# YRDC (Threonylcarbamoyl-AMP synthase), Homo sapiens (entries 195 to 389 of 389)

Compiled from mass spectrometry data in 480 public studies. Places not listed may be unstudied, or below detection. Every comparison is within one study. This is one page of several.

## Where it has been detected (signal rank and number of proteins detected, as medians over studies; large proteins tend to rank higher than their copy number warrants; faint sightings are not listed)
neural stem cells	#4700 of 8400 (2 studies, 4600 to 4700)
embryonic stem cells	#4600 of 8100 (4 studies, 3000 to 5300)
fibroblasts	#4500 of 7600 (1 study)
organotypic epidermis	#4200 of 6700 (1 study)
MM.1S cells	#4500 of 7600 (2 studies, 4300 to 4800)
RS4;11 cells	#3900 of 5800 (1 study)
cancer-associated fibroblasts	#4100 of 6400 (1 study)
cultured cancer cells	#4700 of 8300 (1 study)
ovarian tumor	#4400 of 7300 (1 study)
KM12SM cells	#4200 of 6700 (1 study)
NALM-6 cells	#4700 of 8100 (1 study)
iPSC-derived midbrain progenitor cells	#4300 of 6700 (1 study)
VCaP cells	#4400 of 7100 (1 study)
iPSC-derived neurons	#4700 of 8200 (2 studies, 4600 to 4900)
pluripotent stem cells	#3900 of 5600 (1 study)
MCF7 and T47D cells	#4500 of 7400 (1 study)
PLB-985 cells	#4000 of 5900 (1 study)
EBC-1 cells	#4400 of 7100 (1 study)
OV231 cells	#4500 of 7200 (1 study)
BJ-5ta cells	#4300 of 6400 (1 study)
A549 cells (Homo sapiens with Influenza A virus)	#5000 of 8600 (3 studies, 3500 to 5800)
MM6 cells	#4100 of 5900 (1 study)
WM239A cells	#4500 of 7200 (1 study)
KM12C cells	#4400 of 6800 (1 study)
BT-549 cells	#4700 of 7500 (1 study)
monocyte-derived macrophages	#4400 of 6300 (2 studies, 4100 to 4700)
HFFF2 cells (Homo sapiens with Human betaherpesvirus 5)	#4500 of 6800 (1 study)
A549 cells (Homo sapiens with Simian adenovirus Y25 with Severe acute respiratory syndrome coronavirus 2)	#4400 of 6400 (1 study)
liver sinusoidal endothelial cells	#4600 of 6800 (1 study)
MFM223 and MDA-MB-231 cells	#4600 of 6900 (1 study)
iPSC-derived retinal pigment epithelium	#4900 of 7600 (1 study)
LM2 cells	#4800 of 7400 (1 study)
GSC456 glioblastoma stem cells	#4700 of 7000 (1 study)
breast	#4800 of 7300 (1 study)
JJN-3 cells	#5200 of 8400 (1 study)
LS1034 cells	#5100 of 7900 (1 study)
renal proximal tubular epithelial cells (Homo sapiens with BK polyomavirus)	#5100 of 7500 (1 study)
embryoid bodies	#5800 of 9500 (1 study)
renal proximal tubular epithelial cells	#5300 of 7500 (1 study)
aortic endothelial cells	#5700 of 8600 (1 study)
lung endothelial cells	#5700 of 8500 (1 study)
brain endothelial cells	#5800 of 8500 (1 study)
liver endothelial cells	#5800 of 8400 (1 study)
kidney endothelial cells	#5800 of 8500 (1 study)
D283 Med cells	#6200 of 9600 (1 study)
lung	#6600 of 9800 (2 studies, 5700 to 7500)

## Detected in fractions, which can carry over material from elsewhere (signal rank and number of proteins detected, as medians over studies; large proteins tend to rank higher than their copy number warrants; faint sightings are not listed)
brain microvascular endothelial cells, extracellular vesicles	#480 of 2900 (1 study)
foreskin fibroblasts, cytoplasm	#1200 of 5900 (1 study)
IMR-90 cells, soluble fraction	#1400 of 7100 (1 study)

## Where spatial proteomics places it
cytosol	U2OS cells, NCI-H1568 cells, HEK293 cells, SGBS preadipocytes
nucleus (UniProt gives cytoplasm and mitochondrion)	SGBS adipocytes

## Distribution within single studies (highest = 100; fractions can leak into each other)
autonomic ganglia cancer cell lines 100, haematopoietic and lymphoid cancer cell lines 92, skin cancer cell lines 66, prostate cancer cell lines 64, down to thyroid cancer cells 32
SUM149PT cells 100, MDA-MB-157 cells 97, HCC38 cells 79, CAL-51 cells 72, down to HCC1419 cells 56
MDA-MB-468 cells 100, BT-549 cells 83, MDA-MB-231 cells 75, HCC2157 cells 69, down to HCC1937 cells 42
A375 cells 100, SK-MEL-3 cells 94, SK-MEL-1 cells 76, SH-4 cells 66, down to RPMI-7951 cells 30
Jurkat cells 100, TANOUE cells 86, A3 cells 81, HPB-ALL cells 72, down to COG-LL-355h cells 38
COR-L24 cells 100, TT cells 17, SU.86.86 cells 12, KYSE-270 cells 12
Jurkat cells 100, HEK293T cells 75, SK-N-AS cells 65, CAL-33 cells 32
HuH-6 cells 100, HuH-1 cells 67, PLC/PRF/5 cells 52, HLE cells 51, down to Huh7 cells 33
K562 cells 100, SK-MEL-2 cells 92, Jurkat cells 89, SK-MEL-147 cells 76, down to MCF7 cells 40
Huh-6 cells 100, HuH-1 cells 67, PH5CM-LTb1 cells 59, PLC/PRF/5 cells 52, down to Huh7 cells 32
K562 cells 100, MOLM-16 cells 49, NOMO-1 cells 41

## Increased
human 22Rv1 prostate cancer cells vs human RWPE-1 benign prostate epithelial cells; 22Rv1 prostate cancer cells vs benign RWPE-1 cells, both in MEM: 1.9× (n=3)
human A1847 ovarian cancer cells; thalidomide-degrader-resistant vs parental: 1.5× (n=4)
human A375 melanoma cells; CR-1-31-B (10 nM, 36 h) vs DMSO: 1.8× (n=4)
BRAF-inhibitor-resistant human A375R melanoma cells selected with PLX4032; CR-1-31-B (10 nM, 36 h) vs DMSO: 1.9× (n=4)
adrenal gland tissue from children; adrenocortical tumour vs normal adrenal tissue: 1.7× (n=32)
primary B cells isolated from human peripheral blood and cultured; EBV infection (2 days) vs uninfected: 5.6× (n=3)
primary B cells isolated from human peripheral blood and cultured; EBV infection (4 days) vs uninfected: 3.7× (n=3)
primary B cells isolated from human peripheral blood and cultured; EBV infection (7 days) vs uninfected: 3.5× (n=3)
primary B cells isolated from human peripheral blood and cultured; EBV infection (14 days) vs uninfected: 2.4× (n=3)
primary B cells isolated from human peripheral blood and cultured; EBV infection (28 days) vs uninfected: 2.7× (n=3)
surgically resected breast tissue from patients with triple-negative breast cancer; triple-negative breast tumor vs matched adjacent non-tumor tissue: 2.9× (n=9)
human Caco-2 cells; TNFa-mix vs untreated: 3× (n=6)
human Calu-3 lung adenocarcinoma cells; alpha variant SARS-CoV-2 (7 days) vs not infected: 1.5× (n=3)
FACS-sorted erythroid cells from in vitro differentiation of human CD34+ hematopoietic stem and progenitor cells; late basophilic stage vs proerythroblast/early basophilic stage: 1.6× (n=4)
FACS-sorted erythroid cells from in vitro differentiation of human CD34+ hematopoietic stem and progenitor cells; polychromatophilic stage vs late basophilic stage: 2× (n=4)
FACS-sorted erythroid cells from in vitro differentiation of human CD34+ hematopoietic stem and progenitor cells; orthochromatic stage vs polychromatophilic stage: 2.5× (n=4)
human gingival fibroblasts cultured in vitro; HSV-1 infection 36 h vs 0 h: 1.8× (n=3)
human gingival fibroblasts cultured in vitro; HSV-1 infection 48 h vs 0 h: 2.1× (n=3)
human gingival fibroblasts cultured in vitro; HSV-1 infection 72 h vs 0 h: 1.8× (n=3)
human HCT116 colorectal cancer cells; BRG1 knockout after 8 months vs early time point: 1.6× (n=2)
human HEK293T cells; MG132 vs DMSO in complete medium: 2.2× (n=4)
human HEK293T cells; MLN4924 vs DMSO in complete medium: 1.7× (n=4)
human HEK293T cells; MG132 vs DMSO in cysteine-free medium: 2.7× (n=4)
human HFF-1 foreskin fibroblasts; HCMV infection (72 h) vs mock, in ZAP knockout cells: quantified only in KO HCMV 72h (n=4)
human HMC3 microglial cells; narciclasine (24 h) vs DMSO: 2.1× (n=3)
human Huh7 cells; 10 µM DUBTAC A1 (48 h) vs DMSO: 1.8× (n=3)
proliferative early-passage human IMR90 lung fibroblasts; Inflachromene (5 days) vs untreated: 1.5× (n=3)
human induced pluripotent stem cells 201B7 vs human dermal fibroblasts HDF1388 in culture; iPSC 201B7 vs parental dermal fibroblasts: 3.2× (n=3)
human Ff-I01 iPSCs differentiated into hepatocyte-like cells in 2D culture; day 4 of differentiation vs day 0 iPSCs: 2.4× (n=2)
human Ff-I01 iPSCs differentiated into hepatocyte-like cells in 2D culture; day 7 of differentiation vs day 0 iPSCs: 1.9× (n=3)
human JeKo-1 mantle cell lymphoma cells with CRISPR activation; CTL019 CAR-T cells (3 days) vs no CAR-T cells, non-targeting control: 2.2× (n=3)
human JMSU1 bladder cancer cells; erdafitinib-resistant vs parental: 1.6× (n=3)
human K029A melanoma cells; chronic BRAF-inhibitor resistant vs parental, both DMSO-treated: 1.9× (n=3)
RNA-crosslinked protein interphase (OOPS) from human KU812 cells; RUNX1 depletion vs control: 1.6× (n=3)
human LNCaP prostate cancer cells vs human RWPE-1 benign prostate epithelial cells; LNCaP prostate cancer cells vs benign RWPE-1 cells, both in MEM: 2.1× (n=3)
early-stage non-small cell lung cancer tumours; large cell neuroendocrine carcinoma vs adenocarcinoma: 1.3× (n=10)
human LX-2 hepatic stellate cell line lysates; TGF-β1 vs untreated: 1.6× (n=6)
IL-2 expanded human MAIT cells isolated from blood and cultured; stimulation (anti-CD3/CD28, IL-12, IL-18, 18 h) vs IL-2 only: 2.2× (n=4)
human MDA-MB-231 triple-negative breast cancer cells; TR-57 (150 nM, 48 h) vs DMSO vehicle: 1.6× (n=11)
human MDA-MB-468 breast cancer cells; CD44 siRNA knockdown vs control: 1.3× (n=3)
human PSN1 pancreatic cancer cells; JNJ-64619178 plus indisulam (96 h) vs DMSO: 1.6× (n=8)
human induced pluripotent stem cell-derived retinal pigment epithelium monolayers; 12 h after enzymatic dissociation vs undissociated monolayer: 1.5× (n=3)
in vitro differentiated human SGBS adipocytes; 10 µM TBBPA vs DMSO (4 days): 1.9× (n=4)
in vitro differentiated human SGBS adipocytes; 10 µM TBBPA vs DMSO (8 days): 2.4× (n=4)
in vitro differentiated human SGBS adipocytes; 10 µM TBBPS vs DMSO (8 days): 1.5× (n=4)
in vitro differentiated human SGBS adipocytes; 10 µM TCBPA vs DMSO (8 days): 2.1× (n=4)
human SK-N-BE2 neuroblastoma cells; VZV infection (48 h) vs uninfected: 2.8× (n=12)
human SK-N-BE2 neuroblastoma cells; VZV infection (22 h) vs uninfected: 3.1× (n=4)
human SK-N-BE2 neuroblastoma cells; VZV infection (30 h) vs uninfected: 1.9× (n=4)
in vitro stimulated primary human T cells; chronic vs acute stimulation at day 6: 5× (n=3)
in vitro stimulated primary human T cells; chronic vs acute stimulation at day 8: 3.1× (n=3)
human U251 glioblastoma cells under continuous temozolomide treatment; temozolomide for 21 days vs untreated: 1.6× (n=5)
human VL-17A cells (HepG2 derivative overexpressing alcohol dehydrogenase and CYP2E1); 100 mM ethanol for 48 h vs untreated: 1.7× (n=5)

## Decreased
human A431 epidermoid carcinoma cells; gefitinib (48 h) vs untreated, both with control siRNA: 1.3× (n=3)
human A549 lung adenocarcinoma cells pre-treated with interferon alpha; RTCB knockout vs non-targeting control, both pre-treated with interferon alpha: 2× (n=4)
human A549 lung adenocarcinoma cells; dexamethasone (1 µM, 48 h) vs untreated: 1.6× (n=4)
human CD4+ T cells infected in vitro with wild-type HIV-1; tazemetostat vs DMSO, wild-type HIV-1 infection: 1.6× (n=6)
chronically stimulated human primary CD8+ T cells expanded in culture; TWS119 (7 µmol/L) vs DMSO: 2.8× (n=3)
human cerebral organoids derived from stem cells; day 25 vs day 0 of differentiation: 1.9× (n=4)
human cerebral organoids derived from stem cells; day 70 vs day 0 of differentiation: 2× (n=4)
human cerebral organoids derived from stem cells; day 120 vs day 0 of differentiation: 2.2× (n=4)
embryoid bodies differentiated from human HS980 embryonic stem cells vs human HS980 embryonic stem cells; embryoid body differentiation vs undifferentiated stem cells: 1.3× (n=3)
human GSC456 glioblastoma stem cells; YRDC knockdown vs control knockdown, both in high threonine medium: 2.4× (n=4)
human HEK293T cells; chronic heat stress 39 °C for 4 days vs 37 °C, wild type: 1.9× (n=3)
human HEK293T cells; chronic heat stress 39 °C for 4 days vs 37 °C, Hsp90α knockout: 1.7× (n=3)
human HEK293T cells; chronic heat stress 39 °C for 4 days vs 37 °C, Hsp90β knockout: 1.8× (n=3)
human HL-60 acute myeloid leukemia cells; venetoclax-azacitidine resistant subline vs parental: 1.6× (n=4)
human hTERT RPE-1 retinal pigment epithelial cells; ionizing radiation-induced senescence vs proliferating cells: 2× (n=4)
NP-40-soluble fraction of human IMR90 lung fibroblasts; replicative senescent vs proliferative: 1.6× (n=4)
total lysate of human IMR90 lung fibroblasts; replicative senescent vs proliferative: 1.5× (n=4)
proliferative early-passage human IMR90 lung fibroblasts; DMAG-17 (3 days) vs untreated: 1.5× (n=3)
proliferative early-passage human IMR90 lung fibroblasts; serum starvation (0.01% FBS, 1 day) vs complete medium: 1.7× (n=3)
human hiPSC-derived Ngn2-induced neurons vs human hiPSCs; Ngn2-induced neurons (18 days) vs hiPSCs: 4.6× (n=2)
H9 human embryonic stem cells differentiating into induced neurons by NGN2 induction; day 2 vs day 0 of neuronal differentiation: 1.7× (n=2)
H9 human embryonic stem cells differentiating into induced neurons by NGN2 induction; day 4 vs day 0 of neuronal differentiation: 1.8× (n=2)
H9 human embryonic stem cells differentiating into induced neurons by NGN2 induction; day 6 vs day 0 of neuronal differentiation: 2.2× (n=2)
H9 human embryonic stem cells differentiating into induced neurons by NGN2 induction; day 8 vs day 0 of neuronal differentiation: 2.3× (n=2); this study has 2 more such comparisons
human iPSC-derived cells carrying doxycycline-inducible NGN2, cultured feeder-free; day 7 of neuronal induction vs undifferentiated iPSCs: 2× (n=3)
human iPSC-derived cells carrying doxycycline-inducible NGN2, cultured feeder-free; day 14 of neuronal induction vs undifferentiated iPSCs: 1.8× (n=3)
human iPSC-derived cardiomyocytes; day 60 vs day 5 of maturation, cTnC D65A mutant: quantified only in D65A day 5 (n=3)
human induced pluripotent stem cells differentiated into keratinocytes in culture; day 17 of differentiation vs day 0: 1.7× (n=5)
human KOLF2.1J iPSCs differentiated into neurons in culture; day 7 of neuronal differentiation vs undifferentiated iPSCs: 4.4× (n=5)
human KOLF2.1J iPSCs differentiated into neurons in culture; day 10 of neuronal differentiation vs undifferentiated iPSCs: 3.5× (n=5)
human KOLF2.1J iPSCs differentiated into neurons in culture; day 21 of neuronal differentiation vs undifferentiated iPSCs: 2.3× (n=5)
human KOLF2.1J iPSCs differentiated into neurons in culture; day 28 of neuronal differentiation vs undifferentiated iPSCs: 2.5× (n=5)
human Ff-I01 iPSCs differentiated into hepatocyte-like cells in 2D culture; day 13 of differentiation vs day 0 iPSCs: 1.4× (n=3)
human K029A melanoma cells; pitavastatin (24 h) vs DMSO, in BRAF-inhibitor resistant cells: 1.5× (n=3)
human K562 cells with SNORD127 gene inactivated; PMA vs untreated, in SNORD127-inactivated cells: 1.6× (n=3)
human KM-12 colorectal cancer cells; 100 nM CG-428 (2 h) vs DMSO: 1.6× (n=3)
immortalized human KM155C25 skeletal muscle satellite cells; differentiation day 1 (24 h) vs proliferating myoblasts (day -1): 1.3× (n=3)
immortalized human KM155C25 skeletal muscle satellite cells; differentiation day 2 (48 h) vs proliferating myoblasts (day -1): 1.3× (n=3)
immortalized human KM155C25 skeletal muscle satellite cells; differentiation day 4 (96 h) vs proliferating myoblasts (day -1): 1.3× (n=3)
human LM3 hepatocellular carcinoma cells; MALAT1 knockdown vs negative control: quantified only in control (n=3)
human LUHMES cells differentiated towards neurons in culture; day 15 of differentiation vs day 0, wild type: 7.3× (n=3)
human MCF-7 breast cancer cells FACS-sorted from 3D spheroids; co-culture with neural progenitor cells vs spheroids alone: 1.4× (n=4)
human MCF7 breast cancer cells; long-term estrogen deprivation vs parental regular medium: 1.6× (n=3)
human MDA-MB-231 breast cancer cells; palbociclib (7 days) vs DMSO, in serum-containing medium: 1.6× (n=2)
human MM1.S multiple myeloma cells; dexamethasone plus spironolactone 10 µM vs solvent control: 1.5× (n=4)
human MM.1S multiple myeloma cells; E14 (1 µM, 18 h) vs DMSO: 1.5× (n=4)
human high-grade serous ovarian cancer cells; MEK inhibitor (72 h) vs DMSO: 2.4× (n=3)
human PANC-1 pancreatic cancer cells; RMC-7977 (24 h) vs DMSO: 1.7× (n=3)
human PANC-1 pancreatic cancer cells; RMC-7977 (168 h) vs DMSO: 2× (n=3)
human ReNcell neural stem cells differentiated into neurons; day 3 vs day 0 of neuronal induction, 2D culture: 2.7× (n=2)
human ReNcell neural stem cells differentiated into neurons; day 8 vs day 0 of neuronal induction, 2D culture: 2.2× (n=2)
human ReNcell neural stem cells differentiated into neurons; day 18 vs day 0 of neuronal induction, 2D culture: 1.7× (n=2)
human ReNcell neural stem cells differentiated into neurons; day 3 vs day 0 of neuronal induction, 3D culture: 1.7× (n=2)
human RPE1 cells arrested in G1 with palbociclib; palbociclib 6 days vs 2 days: 1.5× (n=3)
human RPE1 cells arrested in G1 with palbociclib; palbociclib alone (enlarged) vs palbociclib plus Torin1 for 6 days: 1.7× (n=3)
human RPE1 cells arrested in G1 with palbociclib; enlarged cells vs contact-inhibited cells, both in palbociclib for 6 days: 1.6× (n=3)
human SEM B-cell acute lymphoblastic leukemia cells carrying an auxin-inducible degron on CTCF; CTCF degradation by IAA (24 h) vs untreated: 1.3× (n=3)
human SEM B-cell acute lymphoblastic leukemia cells carrying an auxin-inducible degron on CTCF; CTCF degradation by IAA (48 h) vs untreated: 1.4× (n=3)
human SH-SY5Y neuroblastoma cells; retinoic acid (7 days) vs vehicle: quantified only in vehicle 7 d (n=3)
human SH-SY5Y neuroblastoma cells; differentiated vs undifferentiated, wild type: 1.8× (n=3)
human SW1222 colorectal cancer cells; hypoxia vs normoxia, both at pH 7.4: 1.7× (n=3)
PMA-differentiated human THP-1 macrophages; MVA infection (12 h) vs mock-infected (12 h): 1.4× (n=2)
PMA-differentiated human THP-1 macrophages; MVA infection with cytosine arabinoside (12 h) vs mock-infected (12 h): 1.4× (n=2)

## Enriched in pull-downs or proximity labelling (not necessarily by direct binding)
streptavidin pull-downs from human cultured cells expressing BirA*-Flag fusions; PHB2-BirA*-Flag pull-down vs BirA*-Flag alone: 4.2× (n=3)

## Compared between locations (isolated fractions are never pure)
Homo sapiens CD4+ T cells; nucleus vs cytosol, resting cells: 3× lower (n=3)
Homo sapiens CD4+ T cells; membrane/organelle fraction vs cytosol, resting cells: 3× lower (n=3)
Homo sapiens; immortalized HCMEC/D3 cells vs primary HBMVEC: 1.6× higher (n=3)
Homo sapiens HEK293F cells; nuclear fraction vs cytoplasmic fraction: 2.9× lower (n=4)
Homo sapiens; PC3 vs 22RV1 cells, both vehicle controls in full medium: 3.2× lower (n=2)

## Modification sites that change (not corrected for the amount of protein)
S37 phosphorylation (Q86U90): human NCI-H358 lung cancer cells; MRTX1257 (24 h) vs DMSO: 1.6× lower (n=4)
S37 phosphorylation (Q86U90): human NCI-H358 lung cancer cells; MRTX1257 (72 h) vs DMSO: 1.8× lower (n=4)
S37 phosphorylation (Q86U90): differentiated human SGBS adipocytes at day 12 vs human SGBS preadipocytes; differentiated adipocytes (solvent) vs preadipocytes: quantified only in preadipocytes (n=4)
S37 phosphorylation (Q86U90): human SW837 colorectal cancer cells; MRTX1257 (24 h) vs DMSO: 1.6× lower (n=4)
S37 phosphorylation (Q86U90): human SW837 colorectal cancer cells; MRTX1257 (72 h) vs DMSO: 1.5× lower (n=4)
S60 phosphorylation (Q86U90): human OVCAR5 ovarian cancer cells; cisplatin for 24 h vs untreated, V5-CT45 cells: 2× lower (n=4)
S60 phosphorylation (Q86U90): human pancreatic ductal adenocarcinoma cells; copanlisib plus subasumstat (24 h) vs vehicle control (24 h): 1.6× lower (n=3)
S60 phosphorylation (Q86U90): human RPE-1 retinal pigment epithelial cells; DYRK1A(WT)-SFB overexpression vs parental: 1.4× lower (n=4)
S60 phosphorylation (Q86U90): human SW-480 colorectal adenocarcinoma cells; LB-100 (4 µM, 12 h) vs untreated: 1.6× higher (n=4)
S60 phosphorylation (Q86U90): human SW837 colorectal cancer cells; MRTX1257 (72 h) vs DMSO: 1.5× lower (n=4)
S60 phosphorylation (Q86U90): human U251 glioblastoma cells; 10 µM ALGERNON (72 h) vs untreated: 2.3× higher (n=4)